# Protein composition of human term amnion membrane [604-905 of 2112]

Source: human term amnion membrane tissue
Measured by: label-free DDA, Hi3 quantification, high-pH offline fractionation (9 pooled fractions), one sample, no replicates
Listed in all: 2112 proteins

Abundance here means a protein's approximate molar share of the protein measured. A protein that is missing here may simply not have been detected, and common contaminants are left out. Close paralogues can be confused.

Symbol	Protein name	Share (%)
RRAS	Ras-related protein R-Ras	0.015
PSMB1	Proteasome subunit beta type-1	0.015
SEPTIN9	Septin-9	0.015
TUBA1C	Tubulin alpha-1C chain	0.015
TMED9	Transmembrane emp24 domain-containing protein 9	0.015
TUBB6	Tubulin beta-6 chain	0.015
UFM1	Ubiquitin-fold modifier 1	0.015
ATP1A1/ATP1A3/ATP1A2	Sodium/potassium-transporting ATPase subunit alpha-1	0.015
HNRNPH1	Heterogeneous nuclear ribonucleoprotein H	0.015
TXNDC12	Thioredoxin domain-containing protein 12	0.015
EIF4G1	Eukaryotic translation initiation factor 4 gamma 1	0.015
PSMA5	Proteasome subunit alpha type-5	0.015
EFEMP1	EGF-containing fibulin-like extracellular matrix protein 1	0.015
MTPN	Myotrophin	0.015
LTBP2	Latent-transforming growth factor beta-binding protein 2	0.015
ADD3	Gamma-adducin	0.015
TLN1	Talin-1	0.014
APOH	Beta-2-glycoprotein 1	0.014
RAB25	Ras-related protein Rab-25	0.014
GDI1	Rab GDP dissociation inhibitor alpha	0.014
LIMA1	LIM domain and actin-binding protein 1	0.014
SEC23A/SEC23B	Protein transport protein Sec23A	0.014
VAMP3	Vesicle-associated membrane protein 3	0.014
SFXN3	Sideroflexin-3	0.014
RCN2	Reticulocalbin-2	0.014
DYNLL2	Dynein light chain 2, cytoplasmic	0.014
TKT	Transketolase	0.014
HNRNPL	Heterogeneous nuclear ribonucleoprotein L	0.014
DBN1	Drebrin	0.014
COLGALT1	Procollagen galactosyltransferase 1	0.014
PSME1	Proteasome activator complex subunit 1	0.014
LANCL1	Glutathione S-transferase LANCL1	0.014
IDH1	Isocitrate dehydrogenase [NADP] cytoplasmic	0.014
CNPY2	Protein canopy homolog 2	0.014
ARPC5	Actin-related protein 2/3 complex subunit 5	0.014
POR	NADPH--cytochrome P450 reductase	0.014
APOD	Apolipoprotein D	0.014
RCN1	Reticulocalbin-1	0.014
DDT/DDTL	D-dopachrome decarboxylase	0.014
MME	Neprilysin	0.014
ACOX1	Peroxisomal acyl-coenzyme A oxidase 1	0.014
CCT3	T-complex protein 1 subunit gamma	0.014
PDLIM5	PDZ and LIM domain protein 5	0.014
MANF	Mesencephalic astrocyte-derived neurotrophic factor	0.014
SDHA	Succinate dehydrogenase [ubiquinone] flavoprotein subunit, mitochondrial	0.014
EML2	Echinoderm microtubule-associated protein-like 2	0.013
COPA	Coatomer subunit alpha	0.013
HNRNPH3	Heterogeneous nuclear ribonucleoprotein H3	0.013
LRRC59	Leucine-rich repeat-containing protein 59	0.013
TCP1	T-complex protein 1 subunit alpha	0.013
DAD1	Dolichyl-diphosphooligosaccharide--protein glycosyltransferase subunit DAD1	0.013
STAT1	Signal transducer and activator of transcription 1-alpha/beta	0.013
PSMA4	Proteasome subunit alpha type-4	0.013
CMPK1	UMP-CMP kinase	0.013
LGALS7	Galectin-7	0.013
NONO	Non-POU domain-containing octamer-binding protein	0.013
SAR1B	Small COPII coat GTPase SAR1B	0.013
ARHGDIB	Rho GDP-dissociation inhibitor 2	0.013
ACSL3	Fatty acid CoA ligase Acsl3	0.013
TPT1/TPT1P8	Translationally-controlled tumor protein	0.013
GLG1	Golgi apparatus protein 1	0.013
HK1	Hexokinase-1	0.013
BASP1	Brain acid soluble protein 1	0.013
PGLS	6-phosphogluconolactonase	0.013
APEX1	DNA repair nuclease/redox regulator APEX1	0.013
CA2	Carbonic anhydrase 2	0.013
MAPK1	Mitogen-activated protein kinase 1	0.013
PIK3C3	Phosphatidylinositol 3-kinase catalytic subunit type 3	0.013
ORM1	Alpha-1-acid glycoprotein 1	0.013
F11R	Junctional adhesion molecule A	0.013
ACLY	ATP-citrate synthase	0.013
TPD52L2	Tumor protein D54	0.013
PTK7	Inactive tyrosine-protein kinase 7	0.013
DDX3X/DDX3Y	ATP-dependent RNA helicase DDX3X	0.013
SERPINB5	Serpin B5	0.013
STT3A	Dolichyl-diphosphooligosaccharide--protein glycosyltransferase subunit STT3A	0.013
NPTN	Neuroplastin	0.013
DDX39B/DDX39A	Spliceosome RNA helicase DDX39B	0.013
LRRFIP1	Leucine-rich repeat flightless-interacting protein 1	0.013
LYZ	Lysozyme C	0.013
RPS24	Small ribosomal subunit protein eS24	0.013
IFITM1/IFITM3/IFITM2	Interferon-induced transmembrane protein 1	0.012
SLC25A5	ADP/ATP translocase 2	0.012
RAB21	Ras-related protein Rab-21	0.012
SCP2	Sterol carrier protein 2	0.012
SKP1	S-phase kinase-associated protein 1	0.012
AOC1	Diamine oxidase [copper-containing]	0.012
UGGT1	UDP-glucose:glycoprotein glucosyltransferase 1	0.012
THSD4	Thrombospondin type-1 domain-containing protein 4	0.012
S100A13	Protein S100-A13	0.012
BZW1	eIF5-mimic protein 2	0.012
APOC3	Apolipoprotein C-III	0.012
RPS27	Small ribosomal subunit protein eS27	0.012
SLC44A2	Choline transporter-like protein 2	0.012
CCT8	T-complex protein 1 subunit theta	0.012
STIP1	Stress-induced-phosphoprotein 1	0.012
AK4	Adenylate kinase 4, mitochondrial	0.012
PSMB4	Proteasome subunit beta type-4	0.012
PCMT1	Protein-L-isoaspartate(D-aspartate) O-methyltransferase	0.012
HP1BP3	Heterochromatin protein 1-binding protein 3	0.012
GATD3	Glutamine amidotransferase-like class 1 domain-containing protein 3, mitochondrial	0.012
ARCN1	Coatomer subunit delta	0.012
RPL36AL/RPL36A	Ribosomal protein eL42-like	0.012
GLOD4	Glyoxalase domain-containing protein 4	0.012
DCTN2	Dynactin subunit 2	0.012
HSD17B12	Very-long-chain 3-oxoacyl-CoA reductase	0.012
ENPP1	Ectonucleotide pyrophosphatase/phosphodiesterase family member 1	0.012
ASPH	Aspartyl/asparaginyl beta-hydroxylase	0.012
TUFM	Elongation factor Tu, mitochondrial	0.012
PHB1	Prohibitin 1	0.012
APRT	Adenine phosphoribosyltransferase	0.012
TFG	Protein TFG	0.012
IMMT	MICOS complex subunit MIC60	0.012
DARS1	Aspartate--tRNA ligase, cytoplasmic	0.012
LHPP	Phospholysine phosphohistidine inorganic pyrophosphate phosphatase	0.012
AKR1A1	Aldo-keto reductase family 1 member A1	0.012
LOXL2	Lysyl oxidase homolog 2	0.012
COL4A2	Collagen alpha-2(IV) chain	0.012
PSMB7	Proteasome subunit beta type-7	0.012
LDHB	L-lactate dehydrogenase B chain	0.012
NID2/LRP8	Nidogen-2	0.011
SSR4	Translocon-associated protein subunit delta	0.011
POF1B	Protein POF1B	0.011
CPPED1	Serine/threonine-protein phosphatase CPPED1	0.011
ADH5	Alcohol dehydrogenase class-3	0.011
FBXO2	F-box only protein 2	0.011
CYP2W1	Cytochrome P450 2W1	0.011
PPP3CA/PPP3CB	Protein phosphatase 3 catalytic subunit alpha	0.011
SLC25A24	Mitochondrial adenyl nucleotide antiporter SLC25A24	0.011
RPS28	Small ribosomal subunit protein eS28	0.011
MYDGF	Myeloid-derived growth factor	0.011
SEC61B	Protein transport protein Sec61 subunit beta	0.011
PLOD3	Multifunctional procollagen lysine hydroxylase and glycosyltransferase LH3	0.011
HNRNPR	Heterogeneous nuclear ribonucleoprotein R	0.011
PGD	6-phosphogluconate dehydrogenase, decarboxylating	0.011
COPB1	Coatomer subunit beta	0.011
PAICS	Bifunctional phosphoribosylaminoimidazole carboxylase/phosphoribosylaminoimidazole succinocarboxamide synthetase	0.011
PSMB3	Proteasome subunit beta type-3	0.011
AK2	Adenylate kinase 2, mitochondrial	0.011
IVNS1ABP	Influenza virus NS1A-binding protein	0.011
ITGA2	Integrin alpha-2	0.011
VPS4B/FIGNL1/VPS4A	Vacuolar protein sorting-associated protein 4B	0.011
MAP4	Microtubule-associated protein 4	0.011
SNRPD3	Small nuclear ribonucleoprotein Sm D3	0.011
ATP6V1A	V-type proton ATPase catalytic subunit A	0.011
FERMT2	Fermitin family homolog 2	0.011
HNRNPM	Heterogeneous nuclear ribonucleoprotein M	0.011
RAB8A	Ras-related protein Rab-8A	0.011
TPD52	Tumor protein D52	0.011
CALD1	Caldesmon	0.011
GGH	Gamma-glutamyl hydrolase	0.011
MTAP	S-methyl-5'-thioadenosine phosphorylase	0.011
HUWE1	E3 ubiquitin-protein ligase HUWE1	0.011
ILVBL	2-hydroxyacyl-CoA lyase 2	0.011
OXSR1	Serine/threonine-protein kinase OSR1	0.011
FLII	Protein flightless-1 homolog	0.011
SARS1	Serine--tRNA ligase, cytoplasmic	0.011
STX4	Syntaxin-4	0.011
PAFAH1B1	Platelet-activating factor acetylhydrolase IB subunit beta	0.011
AHCY	Adenosylhomocysteinase	0.011
SPCS2	Signal peptidase complex subunit 2	0.011
MSN	Moesin	0.011
HEBP2	Heme-binding protein 2	0.011
PTX3	Pentraxin-related protein PTX3	0.011
M6PR	Cation-dependent mannose-6-phosphate receptor	0.011
ACTR1A	Alpha-centractin	0.011
PPP1CA/PPP1CC	Serine/threonine-protein phosphatase PP1-alpha catalytic subunit	0.011
SYPL1	Synaptophysin-like protein 1	0.01
PSMA3	Proteasome subunit alpha type-3	0.01
SERPINA3	Alpha-1-antichymotrypsin	0.01
PDCD6	Programmed cell death protein 6	0.01
RAB11FIP1	Rab11 family-interacting protein 1	0.01
UBE2I	SUMO-conjugating enzyme UBC9	0.01
VAPB	Vesicle-associated membrane protein-associated protein B/C	0.01
GAA	Lysosomal alpha-glucosidase	0.01
PLG	Plasminogen	0.01
LOX	Protein-lysine 6-oxidase	0.01
HACD3	Very-long-chain (3R)-3-hydroxyacyl-CoA dehydratase 3	0.01
ATP5PF	ATP synthase peripheral stalk subunit F6, mitochondrial	0.01
GNG12	Guanine nucleotide-binding protein G(I)/G(S)/G(O) subunit gamma-12	0.01
RAB5A	Ras-related protein Rab-5A	0.01
UQCRC1	Cytochrome b-c1 complex subunit 1, mitochondrial	0.01
DIAPH1	Protein diaphanous homolog 1	0.01
HDLBP	Vigilin	0.01
UQCRC2	Cytochrome b-c1 complex subunit 2, mitochondrial	0.01
HSPA2	Heat shock-related 70 kDa protein 2	0.01
CHID1	Chitinase domain-containing protein 1	0.01
ADD1	Alpha-adducin	0.01
DDX17	Probable ATP-dependent RNA helicase DDX17	0.01
RAB18	Ras-related protein Rab-18	0.01
ANP32A/ANP32CP	Acidic leucine-rich nuclear phosphoprotein 32 family member A	0.0099
RPS23	Small ribosomal subunit protein uS12	0.0099
DCXR	L-xylulose reductase	0.0099
ELOB	Elongin-B	0.0098
SPARC	SPARC	0.0098
CD151	CD151 antigen	0.0098
ATP5MF	ATP synthase F(0) complex subunit f, mitochondrial	0.0097
PAFAH1B2	Platelet-activating factor acetylhydrolase IB subunit alpha2	0.0097
SND1	Staphylococcal nuclease domain-containing protein 1	0.0097
EEF1D	Elongation factor 1-delta	0.0097
LMNB2	Lamin-B2	0.0096
DNM2/DNM1	Dynamin-2	0.0096
UGDH	UDP-glucose 6-dehydrogenase	0.0095
SDHB	Succinate dehydrogenase [ubiquinone] iron-sulfur subunit, mitochondrial	0.0095
HNRNPUL2	Heterogeneous nuclear ribonucleoprotein U-like protein 2	0.0095
EIF6	Eukaryotic translation initiation factor 6	0.0095
SEPTIN8	Septin-8	0.0094
INF2	Inverted formin-2	0.0094
LAMP2	Lysosome-associated membrane glycoprotein 2	0.0094
DCTN1	Dynactin subunit 1	0.0094
AP2B1	AP-2 complex subunit beta	0.0094
XAGE2	X antigen family member 2	0.0093
NDUFAB1	Acyl carrier protein, mitochondrial	0.0093
FAM3C	Protein FAM3C	0.0092
OLA1	Obg-like ATPase 1	0.0092
PROM2	Prominin-2	0.0091
LRP1	Prolow-density lipoprotein receptor-related protein 1	0.0091
EIF3L	Eukaryotic translation initiation factor 3 subunit L	0.0091
ECH1	Delta(3,5)-Delta(2,4)-dienoyl-CoA isomerase, mitochondrial	0.0091
ACO1	Cytoplasmic aconitate hydratase	0.0091
LAP3	Cytosol aminopeptidase	0.0091
PNP	Purine nucleoside phosphorylase	0.0091
AKR7A2/AKR7L/AKR7A3	Aflatoxin B1 aldehyde reductase member 2	0.009
PSMC3	26S proteasome regulatory subunit 6A	0.009
RANBP1	Ran-specific GTPase-activating protein	0.009
TIMP3	Metalloproteinase inhibitor 3	0.009
NUDC	Nuclear migration protein nudC	0.009
PABPC1/PABPC3/PABPC1L/…	Polyadenylate-binding protein 1	0.009
PSMB6	Proteasome subunit beta type-6	0.0089
CYB5B	Cytochrome b5 type B	0.0089
TOR1AIP1	Torsin-1A-interacting protein 1	0.0089
CA1	Carbonic anhydrase 1	0.0088
TBCA	Tubulin-specific chaperone A	0.0088
ANXA7	Annexin A7	0.0088
NAPA/NAPB	Alpha-soluble NSF attachment protein	0.0088
POMC	Pro-opiomelanocortin	0.0088
HEBP1	Heme-binding protein 1	0.0087
COPB2	Coatomer subunit beta'	0.0087
SEC11A	Signal peptidase complex catalytic subunit SEC11A	0.0087
NEK7/NEK6	Serine/threonine-protein kinase Nek7	0.0087
EMILIN1	EMILIN-1	0.0087
TM9SF2	Transmembrane 9 superfamily member 2	0.0087
EPRS1	Bifunctional glutamate/proline--tRNA ligase	0.0087
COL11A1	Collagen alpha-1(XI) chain	0.0087
NEDD8	Ubiquitin-like protein NEDD8	0.0086
SLC25A1	Tricarboxylate transport protein, mitochondrial	0.0086
TTR	Transthyretin	0.0086
LTA4H	Leukotriene A-4 hydrolase	0.0086
ILF3	Interleukin enhancer-binding factor 3	0.0085
EIF3A	Eukaryotic translation initiation factor 3 subunit A	0.0085
MX1	Interferon-induced GTP-binding protein Mx1	0.0084
ETFA	Electron transfer flavoprotein subunit alpha, mitochondrial	0.0084
MYO6	Unconventional myosin-VI	0.0084
NSFL1C	NSFL1 cofactor p47	0.0084
SLC16A3	Monocarboxylate transporter 4	0.0084
PSME2	Proteasome activator complex subunit 2	0.0084
SNRPB/SNRPN	Small nuclear ribonucleoprotein-associated proteins B and B'	0.0084
PSMD2	26S proteasome non-ATPase regulatory subunit 2	0.0084
PPP2CB/PPP2CA	Serine/threonine-protein phosphatase 2A catalytic subunit beta isoform	0.0084
LMNB1	Lamin-B1	0.0084
ESYT1	Extended synaptotagmin-1	0.0084
KHDRBS1	KH domain-containing, RNA-binding, signal transduction-associated protein 1	0.0084
DDX1	ATP-dependent RNA helicase DDX1	0.0084
ILF2	Interleukin enhancer-binding factor 2	0.0083
ACOT9	Acyl-coenzyme A thioesterase 9, mitochondrial	0.0083
SERPINC1	Antithrombin-III	0.0083
PSMC6	26S proteasome regulatory subunit 10B	0.0083
PYGB	Glycogen phosphorylase, brain form	0.0083
HNRNPAB	Heterogeneous nuclear ribonucleoprotein A/B	0.0083
GYG1	Glycogenin-1	0.0083
ATP5ME	ATP synthase F(0) complex subunit e, mitochondrial	0.0083
TSN	Translin	0.0083
RAB5B	Ras-related protein Rab-5B	0.0082
ANP32B	Acidic leucine-rich nuclear phosphoprotein 32 family member B	0.0082
PPA2	Inorganic pyrophosphatase 2, mitochondrial	0.0082
HADH/FAAH2	Hydroxyacyl-coenzyme A dehydrogenase, mitochondrial	0.0082
PFKM	ATP-dependent 6-phosphofructokinase, muscle type	0.0082
TYMP	Thymidine phosphorylase	0.0082
C1QBP	Complement component 1 Q subcomponent-binding protein, mitochondrial	0.0082
NAXE	NAD(P)H-hydrate epimerase	0.0082
SSBP1	Single-stranded DNA-binding protein, mitochondrial	0.0082
IARS1	Isoleucine--tRNA ligase, cytoplasmic	0.0082
STIM1	Stromal interaction molecule 1	0.0082
CHMP4B	Charged multivesicular body protein 4b	0.0082
SLC16A1	Monocarboxylate transporter 1	0.0082
CDH1/CDH3	Cadherin-1	0.0082
AKR1B1	Aldo-keto reductase family 1 member B1	0.0081
PRAF2	PRA1 family protein 2	0.0081
CTPS1/CTPS2	CTP synthase 1	0.0081
PSMC2	26S proteasome regulatory subunit 7	0.0081
SRSF7	Serine/arginine-rich splicing factor 7	0.0081
KCTD12	BTB/POZ domain-containing protein KCTD12	0.0081
COPS5	COP9 signalosome complex subunit 5	0.0081
P3H3	Prolyl 3-hydroxylase 3	0.0081
PSMD1	26S proteasome non-ATPase regulatory subunit 1	0.0081
PDHB	Pyruvate dehydrogenase E1 component subunit beta, mitochondrial	0.0081
TMED4	Transmembrane emp24 domain-containing protein 4	0.0081
CDC37	Hsp90 co-chaperone Cdc37	0.0081
SEC31A	Protein transport protein Sec31A	0.0081
CFH	Complement factor H	0.008
GNAI3	Guanine nucleotide-binding protein G(i) subunit alpha-3	0.008
HNRNPH2	Heterogeneous nuclear ribonucleoprotein H2	0.008